Gallus gallus CSNK2B, Casein kinase II subunit beta

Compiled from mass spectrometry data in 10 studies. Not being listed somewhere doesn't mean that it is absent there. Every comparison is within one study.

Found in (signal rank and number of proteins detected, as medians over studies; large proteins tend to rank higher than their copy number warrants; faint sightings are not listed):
  brain | rank 1200 of 6300 (1 study)
  DT40 cells | rank 1200 of 5100 (2 studies, 920 to 1600)
  chondrogenic micromass culture | rank 1600 of 5900 (1 study)
  embryonic fibroblasts | rank 1000 of 2300 (1 study)
  midbrain | rank 1800 of 5800 (1 study)
  egg tooth | rank 920 of 1400 (1 study)
  liver | rank 1800 of 5300 (1 study)
  bursa of Fabricius (Gallus gallus with Reticuloendotheliosis virus) | rank 2200 of 5600 (1 study)

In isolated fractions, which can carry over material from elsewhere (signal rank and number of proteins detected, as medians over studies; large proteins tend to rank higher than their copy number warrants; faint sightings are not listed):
  DT40 cells, chromatin | rank 1400 of 5700 (1 study)

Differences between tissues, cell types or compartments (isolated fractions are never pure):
  migrasomes (collagen) vs cell body — Gallus gallus embryo cells — 1.4-fold higher (n=3)